# hbb Hemoglobin subunit beta, Salmo salar

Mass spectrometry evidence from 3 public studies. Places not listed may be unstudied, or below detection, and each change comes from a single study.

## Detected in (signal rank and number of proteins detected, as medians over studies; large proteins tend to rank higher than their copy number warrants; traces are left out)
blood plasma — no. 58 of 370 (1 study)
coelomic fluid — no. 120 of 680 (1 study)
skin mucus — no. 250 of 860 (1 study)